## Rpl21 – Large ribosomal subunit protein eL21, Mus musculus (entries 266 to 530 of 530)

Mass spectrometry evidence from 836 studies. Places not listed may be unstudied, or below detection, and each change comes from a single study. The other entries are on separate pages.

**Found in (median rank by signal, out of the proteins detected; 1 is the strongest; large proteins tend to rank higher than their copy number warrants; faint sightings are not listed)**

B16 cells; rank 1100 of 5600 (1 study)
cultured hippocampal neurons; rank 990 of 4400 (1 study)
hypothalamus; rank 1200 of 6000 (7 studies, 550 to 2900)
tendon; rank 820 of 3000 (2 studies, 350 to 1300)
testis; rank 1200 of 5900 (7 studies, 720 to 1400)
hepatocytes; rank 980 of 3900 (5 studies, 160 to 2500)
quadriceps muscle; rank 870 of 3100 (3 studies, 740 to 1300)
colon tuft cells; rank 450 of 830 (1 study)
extensor digitorum longus muscle; rank 910 of 3400 (2 studies, 840 to 990)
gastrocnemius muscle; rank 870 of 3100 (6 studies, 590 to 1100)
aortic arch; rank 700 of 1900 (2 studies, 500 to 900)
monocytic MDSCs; rank 690 of 1900 (1 study)
podocytes; rank 1200 of 5500 (2 studies, 620 to 1800)
circle of Willis; rank 1000 of 4000 (1 study)
cerebral cortex; rank 1100 of 4800 (14 studies, middle half 820 to 1900)
peritoneal mast cells; rank 1100 of 4700 (1 study)
cortico-hippocampal neurons; rank 1000 of 3800 (1 study)
bone marrow neutrophils; rank 1100 of 4000 (3 studies, 400 to 2100)
blood plasma; rank 880 of 2400 (1 study)
hippocampal slice culture; rank 750 of 1800 (1 study)
brain; rank 1400 of 5300 (40 studies, middle half 990 to 1800)
dentate gyrus granule cell layer; rank 1100 of 3700 (1 study)
liver sinusoidal endothelial cells; rank 1500 of 6500 (1 study)
cortex; rank 1000 of 2900 (2 studies, 990 to 1000)
alveolar type 2 cells; rank 1200 of 3700 (1 study)
hippocampus; rank 1200 of 4200 (39 studies, middle half 820 to 1800)
4-cell embryo; rank 1200 of 3600 (2 studies, 960 to 1300)
type II pneumocytes; rank 780 of 1600 (1 study)
cortical cultures (Mus musculus with Human alphaherpesvirus 1); rank 1200 of 4100 (1 study)
dorsal root ganglion macrophages; rank 890 of 1900 (1 study)
urine; rank 930 of 2000 (1 study)
primary hepatocytes; rank 1500 of 4900 (2 studies, 580 to 2400)
hepatocellular carcinoma tumor; rank 700 of 1100 (1 study)
midbrain; rank 1500 of 5100 (1 study)
striatum; rank 1600 of 5100 (9 studies, middle half 700 to 2100)
spinal cord; rank 1300 of 3400 (4 studies, 220 to 1600)
small mesenteric artery; rank 730 of 1100 (1 study)
colon epithelium (Mus musculus with Citrobacter rodentium); rank 1800 of 6300 (1 study)
subcutaneous adipose tissue; rank 1800 of 6200 (2 studies, 1400 to 2100)
liver endothelial cells; rank 1400 of 4100 (1 study)
full-grown oocytes; rank 1300 of 3400 (1 study)
triceps brachii muscle; rank 1000 of 2000 (1 study)
cornea; rank 770 of 1100 (1 study)
visceral adipose tissue; rank 1900 of 6400 (2 studies, 1500 to 2200)
flexor digitorum brevis muscle; rank 960 of 1700 (1 study)
aorta; rank 1500 of 4000 (4 studies, 760 to 2500)
thalamus; rank 2200 of 8800 (1 study)
heart infarct border zone; rank 1300 of 2900 (1 study)
sperm; rank 1600 of 4200 (3 studies, 670 to 1700)
lung fibroblasts; rank 2000 of 7100 (1 study)
sciatic nerve; rank 1800 of 5500 (6 studies, 830 to 1900)
prefrontal cortex; rank 1800 of 5600 (4 studies, 1200 to 2500)
astrocytes; rank 2000 of 6800 (2 studies, 1000 to 3000)
1-cell embryo; rank 1100 of 2000 (2 studies, 1000 to 1200)
cortical GFP-negative cells; rank 1600 of 3900 (2 studies, 1100 to 2000)
B cells; rank 1900 of 6000 (3 studies, 820 to 2200)
metaphase II oocytes; rank 1100 of 1600 (1 study)
peripheral nerve; rank 1400 of 2900 (1 study)
MH22a cells; rank 2100 of 6300 (1 study)
synovial fluid cells; rank 1500 of 3100 (1 study)
mixed forebrain culture; rank 1600 of 3300 (1 study)
ML-1 cells; rank 2300 of 7000 (1 study)
medial prefrontal cortex; rank 1400 of 2400 (1 study)
back skin dermis; rank 1300 of 1900 (1 study)
ear dermis; rank 1300 of 2000 (1 study)
cerebrospinal fluid; rank 1600 of 2800 (1 study)
naive CD4+ T cells; rank 1800 of 3500 (4 studies, 360 to 2900)
saliva; rank 1600 of 2700 (1 study)
rectus femoris muscle; rank 1800 of 2700 (1 study)
nucleus accumbens; rank 2700 of 5400 (1 study)
cortical thymic epithelial cells; rank 2000 of 2900 (1 study)
ventral tegmental area; rank 2200 of 3200 (1 study)
hippocampal graft (Homo sapiens with Mus musculus); rank 5200 of 7600 (1 study)

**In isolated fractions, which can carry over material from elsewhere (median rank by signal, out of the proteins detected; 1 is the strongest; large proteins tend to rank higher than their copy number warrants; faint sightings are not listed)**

forebrain, ribosome-enriched fraction; rank 2 of 400 (1 study)
embryonic tissues, ribosomes; rank 20 of 570 (1 study)
frontal cortex, synaptosomes; rank 51 of 3000 (1 study)
Engelbreth-Holm-Swarm sarcoma, extracellular matrix; rank 41 of 1600 (1 study)
embryonic stem cells, ribosome-associated proteins; rank 29 of 730 (1 study)
B16-F10 cells, protein aggregates; rank 45 of 1400 (1 study)
brain microvessels, microvascular fragments; rank 150 of 9100 (1 study)
neocortex, 80S ribosomes; rank 78 of 2200 (1 study)
GT1-7 cells, mitochondria; rank 99 of 3400 (1 study)
neocortex, polysomes; rank 77 of 2000 (1 study)
GT1-7 cells, light organelle pellet; rank 100 of 3500 (1 study)
Neuro-2a cells, soluble fraction; rank 64 of 1300 (1 study)
stem cells, chromatin; rank 130 of 4300 (1 study)
pluripotent stem cells, chromatin; rank 150 of 5600 (1 study)
embryonic stem cells, ribosome pellet; rank 59 of 730 (1 study)
embryonic stem cells, acid-extracted histones; rank 76 of 1200 (1 study)
cancer-associated fibroblasts, culture medium; rank 130 of 3400 (1 study)
brown adipocytes, mitochondria; rank 130 of 3200 (1 study)
MC3T3-E1 cells, matrix vesicles; rank 99 of 1600 (1 study)
cortical neuron soma, soma; rank 190 of 5800 (1 study)
heart, decellularized extracellular matrix; rank 130 of 2600 (1 study)
C2C12 cells, cytoplasm; rank 260 of 6900 (1 study)
mesothelial cells, membranes; rank 250 of 6000 (1 study)
J774 macrophages, light membranes; rank 190 of 3100 (1 study)
bone marrow, cytoplasm; rank 300 of 7300 (1 study)
embryonic stem cells, mitotic chromosomes; rank 200 of 3100 (1 study)
hepatic stellate cells, cytosol; rank 210 of 3100 (1 study)
kidney, ribosomes; rank 67 of 310 (1 study)
brain, pericentric heterochromatin; rank 220 of 2800 (1 study)
mesothelial cells, cytosol; rank 270 of 4200 (1 study)
pachytene/diplotene/diakinesis spermatocytes, chromatin; rank 190 of 2000 (1 study)
RAW264.7 cells, exosomes; rank 120 of 790 (1 study)
brain, ribosomes; rank 78 of 340 (1 study)
induced regulatory T cells, cell surface; rank 210 of 2400 (1 study)
inferior colliculus, synaptosome-enriched P2 fraction; rank 300 of 4700 (1 study)
liver, nuclear extract; rank 350 of 6500 (1 study)
MH-S cells, extracellular vesicles; rank 290 of 4300 (1 study)
liver, ribosomes; rank 74 of 280 (1 study)
cerebral cortex, cytosol; rank 400 of 8200 (1 study)
testis, 80S ribosomes; rank 180 of 1400 (1 study)
small intestinal epithelial cells, cytosol; rank 340 of 4900 (1 study)
embryonic stem cells, cytosol; rank 280 of 3300 (1 study)
tail tendon, high salt/SDS extract; rank 170 of 1100 (1 study)
hepatic stellate cells, membranes; rank 310 of 3900 (1 study)
cortical neurons, membranes; rank 220 of 1900 (1 study)
hippocampus, cytosol; rank 460 of 7800 (1 study)
embryonic stem cells, nucleus; rank 350 of 4200 (3 studies, 98 to 660)
small intestinal epithelial cells, membranes; rank 440 of 6400 (1 study)
liver, membranes; rank 330 of 3500 (1 study)
T-cell blasts, exosomes; rank 330 of 3100 (1 study)
liver, nucleus; rank 310 of 2800 (1 study)
brain, nucleus; rank 330 of 3100 (1 study)
Neuro-2a cells, insoluble fraction; rank 170 of 800 (1 study)
macrophages, ribosomes; rank 230 of 1400 (1 study)
K7M2 cells, extracellular vesicles; rank 170 of 700 (1 study)
adipocytes, extracellular vesicles; rank 270 of 1800 (1 study)
liver, pericentric heterochromatin; rank 300 of 2100 (1 study)
tail tendon, soluble fraction; rank 340 of 2600 (1 study)
skeletal muscle, insoluble fraction; rank 300 of 1800 (1 study)
liver, post-nuclear supernatant; rank 440 of 3800 (1 study)
splenic dendritic cells, intracellular compartment; rank 290 of 1500 (1 study)
heart left ventricle, soluble fraction; rank 470 of 3800 (1 study)
C2C12 cells, nucleus; rank 600 of 5800 (1 study)
hippocampus, synaptosomes; rank 710 of 8100 (1 study)
cytotoxic T cells, culture medium; rank 260 of 1000 (1 study)
retina photoreceptor segments, photoreceptor segments; rank 440 of 3000 (1 study)
embryonic stem cells, chromatin; rank 480 of 3500 (4 studies, 83 to 590)
C2C12 myotubes, culture medium; rank 290 of 1200 (1 study)
liver, cytoplasm; rank 690 of 6600 (1 study)
spinal cord, insoluble fraction; rank 540 of 3800 (1 study)
embryonic fibroblasts, membranes; rank 540 of 3700 (1 study)
cerebral cortex, synaptosomes; rank 800 of 8100 (1 study)
pancreas, extracellular matrix-enriched fraction; rank 310 of 1200 (1 study)
bone marrow, membranes; rank 830 of 8500 (1 study)
prostate dorsolateral lobe, extracellular matrix; rank 310 of 1200 (1 study)
iKras PDAC cells, OOPS organic phase; rank 470 of 2600 (1 study)
kidney, nuclear extract; rank 780 of 7200 (1 study)
cultured cancer cell lines, extracellular vesicles; rank 340 of 1400 (1 study)
iKras PDAC cells, RNA-bound proteins (OOPS interface); rank 440 of 2200 (1 study)
heart, mitochondria; rank 370 of 1500 (2 studies, 240 to 490)
cytotoxic T cells, extracellular vesicles; rank 380 of 1500 (1 study)
brain, extracellular vesicles; rank 470 of 2300 (2 studies, 150 to 790)
lung, nuclear extract; rank 840 of 7400 (1 study)
brown adipose tissue, mitochondria; rank 650 of 4300 (1 study)
retina outer nuclear layer, outer nuclear layer; rank 560 of 3200 (1 study)
hippocampus, autophagic vesicles; rank 450 of 1800 (1 study)
embryonic fibroblasts, chromatin gradient fraction 2; rank 470 of 1900 (1 study)
T-cell blasts, T-cell immunological synaptosomes; rank 620 of 3300 (1 study)
dental epithelium, nucleus; rank 490 of 2000 (1 study)
heart, membranes; rank 570 of 2700 (1 study)
liver, mitochondria; rank 530 of 2300 (4 studies, 80 to 670)
B16-F10 cells, extracellular vesicles; rank 450 of 1500 (1 study)
intestinal organoids, mitochondria; rank 620 of 2700 (1 study)
kidney, extracted fraction; rank 580 of 2300 (1 study)
brain endothelial cells, culture medium; rank 560 of 2000 (1 study)
bone marrow-derived dendritic cells, phagosomes; rank 600 of 2300 (1 study)
dermal microvascular endothelial cells, extracellular vesicles; rank 740 of 3300 (1 study)
embryonic stem cells, nuclear extract; rank 810 of 3800 (1 study)
pancreas, soluble fraction; rank 830 of 4000 (1 study)
E0771 LM2 cells, plasma membrane; rank 800 of 3300 (1 study)
striatum, synaptic membranes; rank 760 of 3000 (1 study)
RAW264.7 cells, phagosomes; rank 740 of 2800 (1 study)
retina, membranes; rank 1000 of 4200 (1 study)
bone marrow neutrophils, neutrophil extracellular traps; rank 1100 of 4600 (1 study)
skeletal muscle, soluble fraction; rank 880 of 3100 (1 study)
gonadal white adipocytes, culture medium; rank 1500 of 6900 (1 study)
bone marrow neutrophils, neutrophil extracellular traps (Mus musculus with SFTS virus); rank 1200 of 4200 (1 study)
early differentiated embryonic stem cells, chromatin; rank 1200 of 4200 (1 study)

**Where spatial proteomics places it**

ribosome; kidney, liver, tibialis anterior muscle

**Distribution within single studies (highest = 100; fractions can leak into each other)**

left ventricle 100, right ventricle 61, right atrium 35, left atrium 32
liver 100, kidney 72, brain 24
spleen 100, thymus 96, lung 67, kidney 23
blastocyst 100, morula 50, 8-cell embryo 36, late 1-cell embryo 26, down to 4-cell embryo 20
liver 100, kidney 51, brain 31
bone marrow 100, spleen 86, liver 61, stomach 51, down to small intestine 9
dorsal root ganglion 100, paw skin 91, dorsal spinal cord 23, sciatic nerve 14
fractions of neural stem cells: cytosol 100, whole 54, nucleus 20
fractions of 4T1 cells: small extracellular vesicles 100, 2800 g pellet 88, large extracellular vesicles 65, blebbisomes 9, down to motile vesicles 3

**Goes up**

8-cell embryo vs 4-cell embryo — mouse oocytes and preimplantation embryos — 1.8x (n=3)
high-fat diet vs regular chow diet, 6 months — aorta of Ldlr-deficient mice — 1.5x (n=4)
LPS + IL-4 stimulation vs naive — primary B cells from mouse lymph nodes, activated in culture — 2.7x (n=3)
activated vs naive — primary B cells from mouse lymph nodes — 1.8x (n=3)
LPS and IL-4 (24 h) vs naive — CD19+ B cells sorted from lymph nodes of adult C57BL/6 mice — 2.1x (n=3)
anti-CD40 (40 h) vs naive — B cells purified from lymph nodes of adult C57BL/6 mice — 1.5x (n=3)
anti-CD40 + IL-4 (40 h) vs naive — B cells purified from lymph nodes of adult C57BL/6 mice — 2.1x (n=3)
anti-IgM (40 h) vs naive — B cells purified from lymph nodes of adult C57BL/6 mice — 2.7x (n=3)
anti-IgM + anti-CD40 (40 h) vs naive — B cells purified from lymph nodes of adult C57BL/6 mice — 2.5x (n=3); this study has 2 more such comparisons
blastocyst vs full-grown oocyte — blastocysts from C57BL/6J female x PWK/PhJ male mice, cultured in vitro from 8-cell embryos vs full-grown oocytes of C57BL/6J female mice — 4.4x (n=2)
LPS and IFN-gamma (M1-like) vs IL-4 (M2-like) polarisation — bone marrow-derived macrophages from C57BL/6 mice differentiated in culture with M-CSF — 2.8x (n=3)
PGN4.9 nanoadjuvant vs no nanoadjuvant, in IL-4-polarised macrophages — bone marrow-derived macrophages from C57BL/6 mice differentiated in culture with M-CSF — 3.1x (n=3)
leukemia with heterozygous mutant IL7R vs control pro/pre-B cells — sorted CD45-intermediate B220-intermediate IgM-negative pro- and pre-B cell precursors from bone marrow of mice — 1.6x (n=3)
CD3/CD28 stimulation for 48 h vs not stimulated, Foxk1 knockout — CD8+ T cells from wild-type mice — 1.5x (n=4)
DSS colitis day 80 vs healthy — decellularized extracellular matrix of colon from mice — 1.7x (n=5)
lysolecithin lesion at 7 dpi vs no injection — corpus callosum of mice — quantified only in 7 dpi (n=4)
RAPIDASH eluate vs sucrose cushion pellet — ribosome-associated proteins enriched by RAPIDASH from mouse E14 embryonic stem cells vs ribosome-containing sucrose cushion pellet from mouse E14 embryonic stem cells — 1.8x (n=3)
Becn1 knockout vs wild type, E16.5 — sorted Lin-Sca1+c-Kit+ hematopoietic stem and progenitor cells from E16.5 fetal liver of mice — 2.6x (n=3)
72 h vs 0 h — mouse embryonic stem cell-derived gastruloids — 1.6x (n=3)
medium from Atg7 knockout adipocytes vs medium from wild type adipocytes, both on high-fat diet — medium conditioned for 24 h by gonadal white adipose tissue adipocytes from high-fat-diet-fed mice — 1.8x (n=4)
heterozygous Chchd10 mutant knock-in vs wild type — heart tissue of mice — 1.3x (n=4)
DEN-induced tumor vs nontumor tissue of DEN-treated mice — mitochondria isolated from liver of adult C3H/HeJ mice — 1.5x (n=9)
high-fat diet vs normal chow, wild type — liver of mice — 2.3x (n=5)
HCC recurrence vs no recurrence — distant normal liver tissue of mice with hepatocellular carcinoma — 2.5x (n=7)
IgE and IL-33 vs untreated — cultured primary mouse mast cells — 1.7x (n=4)
APP NL-G-F knock-in vs wild type, 12 months old — CD11b-positive microglia isolated from cerebrum of mice — 1.8x (n=3)
24 h activation with anti-CD3/CD28 vs resting, young mice — naive CD4+ T cells purified from spleens of mice — 1.8x (n=3)
DMXAA (4 h) vs DMSO — serum-free conditioned medium of mouse RAW264.7 macrophage cells — 2.5x (n=3)
Pkp2 conditional knockout vs control — right ventricle of mice — 1.4x (n=5)
zygotene vs leptotene spermatocytes — sorted male germ cells from mouse testis — 2x (n=3)

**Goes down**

Myc knockout vs control — splenic follicular B cells from mice, sorted and activated in culture with anti-IgM and IL-4 for 24 h — 1.6x (n=3)
methyl beta-cyclodextrin (6 h) vs vehicle — membrane fraction of bone marrow cells from INR leukemic mice cultured ex vivo — 2.7x (n=3)
4 weeks vs 1 week of age — brain of C57BL/6J mice — 1.6x (n=9)
DSS-induced colitis vs healthy control — colon of adult C57BL/6 mice — 1.5x (n=2)
ZNG1 mutant vs wild type, both with Beng50 — cultured mouse cells with mutant ZNG1 vs cultured mouse cells with wild-type ZNG1 — 2x (n=4)
2i + LIF medium vs serum + LIF medium — chromatin purified by SPACE from 46C mouse embryonic stem cells — 1.5x (n=2)
day 4 neutrophils vs day 0 progenitors, control cells — neutrophils differentiated from mouse Hoxb8 cells for 4 days vs mouse Hoxb8 cell-derived progenitors, before differentiation — 1.5x (n=3)
K6W-Ub transgenic vs wild type, at postnatal day 1 — whole lenses of postnatal day 1 C57BL/6J mice — 1.3x (n=3)
postnatal day 30 vs postnatal day 1, wild type — whole lenses of postnatal day 30 C57BL/6J mice vs whole lenses of postnatal day 1 C57BL/6J mice — 1.5x (n=3)
CDAHFD vs regular chow — liver of mice — 1.6x (n=6)
hepatocyte-specific Atg7 knockout vs control — cytoplasmic fraction of livers from 3-month-old C57BL/6 mice — 1.5x
high-fat diet vs normal chow diet — liver of mice — 1.5x (n=8)
day 21 vs day 7 of osteogenic differentiation — matrix vesicles isolated from extracellular matrix of MC3T3-E1 mouse osteoblast cultures — 4.9x (n=3)
P0 vs E17 — neocortex lysate of CD-1 mice — 1.9x (n=3)
24 h 2D culture of primary hepatocytes vs whole liver — primary hepatocytes isolated from liver of adult male C57BL/6NTac mice and 2D-cultured vs liver of adult male C57BL/6NTac mice — 1.8x (n=8)
LPS vs untreated, in ROSA control knockout cells — RAW264.7-Dox-Cas9 mouse macrophage cells with Cas9 induced by doxycycline — 1.8x (n=3)
Maea conditional knockout vs wild type — sorted blood reticulocytes of mice — 1.3x (n=3)
p300/CBP double knockout (day 5) vs wild type — tibialis anterior skeletal muscle of adult mice — 1.4x (n=3)
exercise training vs sedentary — triceps muscle of mice — 2.1x (n=5)

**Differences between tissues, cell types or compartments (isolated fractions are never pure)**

MoVes vs small EVs — extracellular vesicles from mouse 4T1 breast cancer cells — 27x lower (n=3)
MoVes vs large EVs — extracellular vesicles from mouse 4T1 breast cancer cells — 24x lower (n=3)
brain capillary fraction vs whole brain lysate — Mus musculus — 1.8x higher (n=4)
isolated brain endothelial cells vs full brain tissue — Mus musculus — 1.6x higher (n=4)
GFP-positive interneurons vs GFP-negative cells, both sham — Mus musculus — 1.5x higher (n=6)
dorsal spinal cord vs dorsal root ganglia — Mus musculus — 4.1x lower (n=6)
kidney vs brain — Mus musculus — 3x higher (n=2)
kidney vs brain — Mus musculus — 1.6x higher (n=2)
kidney vs liver, ZT4 — Mus musculus nuclear extract — 2.1x lower (n=3)
kidney vs liver, ZT7 — Mus musculus nuclear extract — 3.2x lower (n=3)
left atrium vs left ventricle — heart tissue of mice — 3x lower (n=3)
liver vs brain — Mus musculus — 4.2x higher (n=2)
liver vs brain — Mus musculus — 3.2x higher (n=2)
lung vs kidney — Mus musculus — 2.5x higher (n=3)
lung vs liver, ZT7 — Mus musculus nuclear extract — 7.4x lower (n=3)
nucleus vs whole cell input — mouse neural stem cells — 2.7x lower (n=4)
nucleus vs cytosol — mouse neural stem cells — 5.1x lower (n=4)
sorted mast cells vs total peritoneal exudate cells — Mus musculus — 1.6x lower (n=6)
pDC vs cDC1 — Mus musculus — 1.9x lower (n=4)
right atrium vs right ventricle — heart tissue of mice — 1.7x lower (n=3)
TIS vs parental cell lysate — Mus musculus T-cell blasts — 2x lower (n=3)
exosomes vs parental cell lysate — Mus musculus T-cell blasts — 1.8x higher (n=3)
tendon vs central muscle — soleus muscle of mice, dissected into parts — 1.8x lower (n=4)
tendon vs muscle-tendon junction — soleus muscle of mice, dissected into parts — 1.9x lower (n=4)

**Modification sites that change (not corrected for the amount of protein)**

S104 phosphorylation (O09167): 32 °C vs 37 °C, both in 350 mOsm/l medium — quiescent primary lung fibroblasts from mice, grown to confluence in culture — 3.3x lower (n=2)